**mnmA – tRNA-specific 2-thiouridylase MnmA in Pseudomonas aeruginosa**

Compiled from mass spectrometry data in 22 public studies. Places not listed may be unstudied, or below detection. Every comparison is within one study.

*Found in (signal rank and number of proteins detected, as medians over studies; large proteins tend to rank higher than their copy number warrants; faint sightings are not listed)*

• cultured cells (Pseudomonas aeruginosa with Pseudomonas phage WCHPA-P1) [rank 660 of 3400 (1 study)]
• cultured cells (Pseudomonas aeruginosa with Pseudomonas phage phiKZ) [rank 690 of 3000 (2 studies, 640 to 730)]
• cultured cells [rank 810 of 2700 (18 studies, middle half 740 to 1000)]
• pellicle biofilm [rank 830 of 1800 (1 study)]
• intracellular in epithelial cells (Pseudomonas aeruginosa with Homo sapiens) [rank 1800 of 4200 (1 study)]

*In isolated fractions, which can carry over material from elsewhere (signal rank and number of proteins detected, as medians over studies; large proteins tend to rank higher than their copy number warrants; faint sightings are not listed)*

• cultured cells, soluble fraction [rank 560 of 2200 (1 study)]
• cultured cells, extracellular vesicles [rank 520 of 1800 (1 study)]

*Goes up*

• nutrient-replete growth vs 48 h nitrogen starvation — Pseudomonas aeruginosa UCBPP-PA14 cells in MOPS minimal medium — 1.9-fold (n=4)